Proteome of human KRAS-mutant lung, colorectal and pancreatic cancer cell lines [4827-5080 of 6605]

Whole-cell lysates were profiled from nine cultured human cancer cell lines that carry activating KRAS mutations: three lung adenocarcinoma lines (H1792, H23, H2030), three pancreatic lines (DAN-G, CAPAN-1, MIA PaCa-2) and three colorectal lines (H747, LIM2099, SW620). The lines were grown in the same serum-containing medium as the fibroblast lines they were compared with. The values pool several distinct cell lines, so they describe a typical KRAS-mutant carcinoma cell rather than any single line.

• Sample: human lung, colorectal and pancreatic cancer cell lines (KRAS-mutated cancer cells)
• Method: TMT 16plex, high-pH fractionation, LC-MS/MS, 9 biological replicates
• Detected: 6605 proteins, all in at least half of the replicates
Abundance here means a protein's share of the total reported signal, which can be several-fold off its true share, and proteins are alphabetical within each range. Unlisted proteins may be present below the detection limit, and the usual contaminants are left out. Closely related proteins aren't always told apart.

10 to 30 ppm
gene	accession	protein_name
ACAD8	Q9UKU7	Isobutyryl-CoA dehydrogenase, mitochondrial
ACOT8	O14734	Acyl-coenzyme A thioesterase 8
ACTR1B	P42025	Beta-centractin
AGAP1	Q9UPQ3	Arf-GAP with GTPase, ANK repeat and PH domain-containing protein 1
AGFG2	O95081	Arf-GAP domain and FG repeat-containing protein 2
AHR	P35869	Aryl hydrocarbon receptor
AKAP10	O43572	A-kinase anchor protein 10, mitochondrial
AKR1C1	Q04828	Aldo-keto reductase family 1 member C1
AKTIP	Q9H8T0	AKT-interacting protein
ANK2	Q01484	Ankyrin-2
AP1G2	O75843	AP-1 complex subunit gamma-like 2
AP5Z1	O43299	AP-5 complex subunit zeta-1
ARID1B	Q8NFD5	AT-rich interactive domain-containing protein 1B
ARPP19	P56211	cAMP-regulated phosphoprotein 19
ATF7	P17544	Cyclic AMP-dependent transcription factor ATF-7
ATG5	Q9H1Y0	Autophagy protein 5
ATP5MK	Q96IX5	ATP synthase F(0) complex subunit k, mitochondrial
AXL	P30530	Tyrosine-protein kinase receptor UFO
BAP1	Q92560	Ubiquitin carboxyl-terminal hydrolase BAP1
BCAS3	Q9H6U6	BCAS3 microtubule associated cell migration factor
BLOC1S4	Q9NUP1	Biogenesis of lysosome-related organelles complex 1 subunit 4
BOLA3	Q53S33	BolA-like protein 3
BRF1	Q92994	Transcription factor IIIB 90 kDa subunit
BRMS1L	Q5PSV4	Breast cancer metastasis-suppressor 1-like protein
BRPF1	P55201	Peregrin
C1GALT1	Q9NS00	Glycoprotein-N-acetylgalactosamine 3-beta-galactosyltransferase 1
C1orf198	Q9H425	Uncharacterized protein C1orf198
CAMKK1	Q8N5S9	Calcium/calmodulin-dependent protein kinase kinase 1
CBLL1	Q75N03	E3 ubiquitin-protein ligase Hakai
CCDC32	Q9BV29	Coiled-coil domain-containing protein 32
CD276	Q5ZPR3	CD276 antigen
CDC34	P49427	Ubiquitin-conjugating enzyme E2 R1
CDH2	P19022	Cadherin-2
CDK11B	P21127	Cyclin-dependent kinase 11B
CDK13	Q14004	Cyclin-dependent kinase 13
CDK16	Q00536	Cyclin-dependent kinase 16
CDK17	Q00537	Cyclin-dependent kinase 17
CENPC	Q03188	Centromere protein C
CENPE	Q02224	Centromere-associated protein E
CENPK	Q9BS16	Centromere protein K
CEP41	Q9BYV8	Centrosomal protein of 41 kDa
CEP44	Q9C0F1	Centrosomal protein of 44 kDa
CGGBP1	Q9UFW8	CGG triplet repeat-binding protein 1
CHD9	Q3L8U1	Chromodomain-helicase-DNA-binding protein 9
CHMP6	Q96FZ7	Charged multivesicular body protein 6
CLDN1	O95832	Claudin-1
CLDN3	O15551	Claudin-3
CLDND1	Q9NY35	Claudin domain-containing protein 1
CMC2	Q9NRP2	COX assembly mitochondrial protein 2 homolog
CMIP	Q8IY22	C-Maf-inducing protein
CNOT2	Q9NZN8	CCR4-NOT transcription complex subunit 2
COQ8B	Q96D53	Atypical kinase COQ8B, mitochondrial
CPNE8	Q86YQ8	Copine-8
CPSF4	O95639	Cleavage and polyadenylation specificity factor subunit 4
CRMP1	Q14194	Dihydropyrimidinase-related protein 1
CSPG4	Q6UVK1	Chondroitin sulfate proteoglycan 4
CTNNB1	P35222	Catenin beta-1
CXXC1	Q9P0U4	CXXC-type zinc finger protein 1
DAAM1	Q9Y4D1	Disheveled-associated activator of morphogenesis 1
DENND10	Q8TCE6	DENN domain-containing protein 10
DERL1	Q9BUN8	Derlin-1
DESI2	Q9BSY9	Deubiquitinase DESI2
DGKZ	Q13574	Diacylglycerol kinase zeta
DHX32	Q7L7V1	Putative pre-mRNA-splicing factor ATP-dependent RNA helicase DHX32
DLG5	Q8TDM6	Disks large homolog 5
DNAJB14	Q8TBM8	DnaJ homolog subfamily B member 14
DPCD	Q9BVM2	Protein DPCD
DYRK1A	Q13627	Dual specificity tyrosine-phosphorylation-regulated kinase 1A
EI24	O14681	Etoposide-induced protein 2.4 homolog
EIF4EBP1	Q13541	Eukaryotic translation initiation factor 4E-binding protein 1
ELMO3	Q96BJ8	Engulfment and cell motility protein 3
ELOVL5	Q9NYP7	Very long chain fatty acid elongase 5
EMB	Q6PCB8	Embigin
ENDOG	Q14249	Endonuclease G, mitochondrial
ENPP4	Q9Y6X5	Bis(5'-adenosyl)-triphosphatase ENPP4
ERF	P50548	ETS domain-containing transcription factor ERF
ESRRA	P11474	Steroid hormone receptor ERR1
FADS3	Q9Y5Q0	Fatty acid desaturase 3
FAM118A	Q9NWS6	Protein FAM118A
FBP1	P09467	Fructose-1,6-bisphosphatase 1
FN3K	Q9H479	Fructosamine-3-kinase
GAMT	Q14353	Guanidinoacetate N-methyltransferase
GAN	Q9H2C0	Gigaxonin
GLRX	P35754	Glutaredoxin-1
GNPDA2	Q8TDQ7	Glucosamine-6-phosphate deaminase 2
GPSM2	P81274	G-protein-signaling modulator 2
GSKIP	Q9P0R6	GSK3B-interacting protein
GULP1	Q9UBP9	PTB domain-containing engulfment adapter protein 1
H3C15	Q71DI3	Histone H3.2
HDAC3	O15379	Histone deacetylase 3
HMGA2	P52926	High mobility group protein HMGI-C
HOMER3	Q9NSC5	Homer protein homolog 3
HOXB8	P17481	Homeobox protein Hox-B8
HPS3	Q969F9	BLOC-2 complex member HPS3
HRAS	P01112	GTPase HRas
HSD17B8	Q92506	(3R)-3-hydroxyacyl-CoA dehydrogenase
ICAM2	P13598	Intercellular adhesion molecule 2
IFT122	Q9HBG6	Intraflagellar transport protein 122 homolog
IFT56	A0AVF1	Intraflagellar transport protein 56
JUND	P17535	Transcription factor JunD
KCTD9	Q7L273	BTB/POZ domain-containing protein KCTD9
KIF13A	Q9H1H9	Kinesin-like protein KIF13A
KMT2D	O14686	Histone-lysine N-methyltransferase 2D
KPTN	Q9Y664	KICSTOR complex protein kaptin
KRT19	P08727	Keratin, type I cytoskeletal 19
L1CAM	P32004	Neural cell adhesion molecule L1
LAPTM4A	Q15012	Lysosomal-associated transmembrane protein 4A
LARP1B	Q659C4	La-related protein 1B
LLPH	Q9BRT6	Protein LLP homolog
LRCH4	O75427	Leucine-rich repeat and calponin homology domain-containing protein 4
LRRC8D	Q7L1W4	Volume-regulated anion channel subunit LRRC8D
LSM14B	Q9BX40	Protein LSM14 homolog B
MACC1	Q6ZN28	Metastasis-associated in colon cancer protein 1
MAGEB2	O15479	Melanoma-associated antigen B2
MALSU1	Q96EH3	Mitochondrial assembly of ribosomal large subunit protein 1
MAP4K3	Q8IVH8	Mitogen-activated protein kinase kinase kinase kinase 3
MAPK9	P45984	Mitogen-activated protein kinase 9
MAPRE3	Q9UPY8	Microtubule-associated protein RP/EB family member 3
MAX	P61244	Protein max
MBD1	Q9UIS9	Methyl-CpG-binding domain protein 1
MEIS2	O14770	Homeobox protein Meis2
METTL5	Q9NRN9	rRNA N(6)-adenosine-methyltransferase METTL5
METTL9	Q9H1A3	Protein-L-histidine N-pros-methyltransferase
MICALL1	Q8N3F8	MICAL-like protein 1
MMAA	Q8IVH4	Methylmalonic aciduria type A protein, mitochondrial
MOCOS	Q96EN8	Molybdenum cofactor sulfurase
MOCS3	O95396	Adenylyltransferase and sulfurtransferase MOCS3
MORF4L2	Q15014	Mortality factor 4-like protein 2
MRPL42	Q9Y6G3	Large ribosomal subunit protein mL42
MTERF3	Q96E29	Transcription termination factor 3, mitochondrial
MUC1	P15941	Mucin-1
MUL1	Q969V5	Mitochondrial ubiquitin ligase activator of NFKB 1
MYBL2	P10244	Myb-related protein B
NANP	Q8TBE9	N-acylneuraminate-9-phosphatase
NAXD	Q8IW45	ATP-dependent (S)-NAD(P)H-hydrate dehydratase
NCK2	O43639	Cytoplasmic protein NCK2
NDUFAF6	Q330K2	NADH dehydrogenase (ubiquinone) complex I, assembly factor 6
NFYB	P25208	Nuclear transcription factor Y subunit beta
NGLY1	Q96IV0	Peptide-N(4)-(N-acetyl-beta-glucosaminyl)asparagine amidase
NKIRAS2	Q9NYR9	NF-kappa-B inhibitor-interacting Ras-like protein 2
NKTR	P30414	NK-tumor recognition protein
NME3	Q13232	Nucleoside diphosphate kinase 3
NRP2	O60462	Neuropilin-2
OAS1	P00973	2'-5'-oligoadenylate synthase 1
OCLN	Q16625	Occludin
OSGEPL1	Q9H4B0	tRNA N6-adenosine threonylcarbamoyltransferase, mitochondrial
OXSM	Q9NWU1	3-oxoacyl-[acyl-carrier-protein] synthase, mitochondrial
P3H3	Q8IVL6	Prolyl 3-hydroxylase 3
P4HTM	Q9NXG6	Transmembrane prolyl 4-hydroxylase
PARG	Q86W56	Poly(ADP-ribose) glycohydrolase
PAXBP1	Q9Y5B6	PAX3- and PAX7-binding protein 1
PDLIM2	Q96JY6	PDZ and LIM domain protein 2
PDSS2	Q86YH6	All trans-polyprenyl-diphosphate synthase PDSS2
PEG10	Q86TG7	Retrotransposon-derived protein PEG10
PEX11B	O96011	Peroxisomal membrane protein 11B
PIGK	Q92643	GPI-anchor transamidase
POGK	Q9P215	Pogo transposable element with KRAB domain
POLR2G	P62487	DNA-directed RNA polymerase II subunit RPB7
POLR3E	Q9NVU0	DNA-directed RNA polymerase III subunit RPC5
POLR3F	Q9H1D9	DNA-directed RNA polymerase III subunit RPC6
PPCDC	Q96CD2	Phosphopantothenoylcysteine decarboxylase
PPP1CC	P36873	Serine/threonine-protein phosphatase PP1-gamma catalytic subunit
PROCR	Q9UNN8	Endothelial protein C receptor
PSME3IP1	Q9GZU8	PSME3-interacting protein
PSTPIP2	Q9H939	Proline-serine-threonine phosphatase-interacting protein 2
PTGES	O14684	Prostaglandin E synthase
PTPRA	P18433	Receptor-type tyrosine-protein phosphatase alpha
PTS	Q03393	6-pyruvoyl tetrahydrobiopterin synthase
PUS7L	Q9H0K6	Pseudouridylate synthase PUS7L
RAB8B	Q92930	Ras-related protein Rab-8B
RANGRF	Q9HD47	Ran guanine nucleotide release factor
RBL1	P28749	Retinoblastoma-like protein 1
RBM4	Q9BWF3	RNA-binding protein 4
RBPJ	Q06330	Recombining binding protein suppressor of hairless
RECQL5	O94762	ATP-dependent DNA helicase Q5
RFK	Q969G6	Riboflavin kinase
RFX5	P48382	DNA-binding protein RFX5
RPL22L1	Q6P5R6	Ribosomal protein eL22-like
RPS19BP1	Q86WX3	Active regulator of SIRT1
RPS6KB2	Q9UBS0	Ribosomal protein S6 kinase beta-2
RWDD4	Q6NW29	RWD domain-containing protein 4
SAMD1	Q6SPF0	Sterile alpha motif domain-containing protein 1
SAP30	O75446	Histone deacetylase complex subunit SAP30
SCAMP2	O15127	Secretory carrier-associated membrane protein 2
SCML2	Q9UQR0	Sex comb on midleg-like protein 2
SCNM1	Q9BWG6	Sodium channel modifier 1
SCOC	Q9UIL1	Short coiled-coil protein
SCRN3	Q0VDG4	Secernin-3
SDF2L1	Q9HCN8	Stromal cell-derived factor 2-like protein 1
SH2D3A	Q9BRG2	SH2 domain-containing protein 3A
SH3BP5L	Q7L8J4	SH3 domain-binding protein 5-like
SIPA1L3	O60292	Signal-induced proliferation-associated 1-like protein 3
SIRT3	Q9NTG7	NAD-dependent protein deacetylase sirtuin-3, mitochondrial
SLC20A1	Q8WUM9	Sodium-dependent phosphate transporter 1
SLC25A15	Q9Y619	Mitochondrial ornithine transporter 1
SLC39A11	Q8N1S5	Zinc transporter ZIP11
SLC5A3	P53794	Sodium/myo-inositol cotransporter
SMPDL3B	Q92485	Acid sphingomyelinase-like phosphodiesterase 3b
SNX30	Q5VWJ9	Sorting nexin-30
SPECC1	Q5M775	Cytospin-B
SPINDOC	Q9BUA3	Spindlin interactor and repressor of chromatin-binding protein
SPINT1	O43278	Kunitz-type protease inhibitor 1
SPRYD7	Q5W111	SPRY domain-containing protein 7
SRC	P12931	Proto-oncogene tyrosine-protein kinase Src
SRSF2	Q01130	Serine/arginine-rich splicing factor 2
STARD7	Q9NQZ5	StAR-related lipid transfer protein 7, mitochondrial
SUMO4	Q6EEV6	Small ubiquitin-related modifier 4
SUSD2	Q9UGT4	Sushi domain-containing protein 2
SYPL1	Q16563	Synaptophysin-like protein 1
TAF10	Q12962	Transcription initiation factor TFIID subunit 10
TAF1C	Q15572	TATA box-binding protein-associated factor RNA polymerase I subunit C
TAMM41	Q96BW9	Phosphatidate cytidylyltransferase, mitochondrial
TAPBPL	Q9BX59	Tapasin-related protein
TARBP1	Q13395	tRNA (guanosine(18)-2'-O)-methyltransferase TARBP1
TBC1D8B	Q0IIM8	TBC1 domain family member 8B
TEFM	Q96QE5	Transcription elongation factor, mitochondrial
TGFBR2	P37173	TGF-beta receptor type-2
TIMM10B	Q9Y5J6	Mitochondrial import inner membrane translocase subunit Tim10 B
TMEM128	Q5BJH2	Transmembrane protein 128
TMEM131	Q92545	Transmembrane protein 131
TMPPE	Q6ZT21	Transmembrane protein with metallophosphoesterase domain
TNIK	Q9UKE5	TRAF2 and NCK-interacting protein kinase
TOMM40L	Q969M1	Mitochondrial import receptor subunit TOM40B
TPM2	P07951	Tropomyosin beta chain
TRAPPC12	Q8WVT3	Trafficking protein particle complex subunit 12
TRERF1	Q96PN7	Transcriptional-regulating factor 1
TRMU	O75648	Mitochondrial tRNA-specific 2-thiouridylase 1
TRUB2	O95900	Pseudouridylate synthase TRUB2, mitochondrial
TSPAN6	O43657	Tetraspanin-6
TSPYL1	Q9H0U9	Testis-specific Y-encoded-like protein 1
TTC39C	Q8N584	Tetratricopeptide repeat protein 39C
TTC7A	Q9ULT0	Tetratricopeptide repeat protein 7A
TUBB2A	Q13885	Tubulin beta-2A chain
UBAP1	Q9NZ09	Ubiquitin-associated protein 1
UBE2R2	Q712K3	Ubiquitin-conjugating enzyme E2 R2
UBL5	Q9BZL1	Ubiquitin-like protein 5
UBTD1	Q9HAC8	Ubiquitin domain-containing protein 1
UGCG	Q16739	Ceramide glucosyltransferase
ULK3	Q6PHR2	Serine/threonine-protein kinase ULK3
UQCC2	Q9BRT2	Ubiquinol-cytochrome c reductase complex assembly factor 2
USP19	O94966	Ubiquitin carboxyl-terminal hydrolase 19
VPS41	P49754	Vacuolar protein sorting-associated protein 41 homolog
WDR45B	Q5MNZ6	WD repeat domain phosphoinositide-interacting protein 3
WWTR1	Q9GZV5	WW domain-containing transcription regulator protein 1
YIF1B	Q5BJH7	Protein YIF1B
YIPF5	Q969M3	Protein YIPF5
ZDHHC13	Q8IUH4	Palmitoyltransferase ZDHHC13
ZFYVE1	Q9HBF4	Zinc finger FYVE domain-containing protein 1
ZNF280C	Q8ND82	Zinc finger protein 280C
ZNF592	Q92610	Zinc finger protein 592
ZNF593	O00488	Zinc finger protein 593
ZNHIT2	Q9UHR6	Zinc finger HIT domain-containing protein 2
ZNHIT3	Q15649	Zinc finger HIT domain-containing protein 3
ZNRD2	O60232	Protein ZNRD2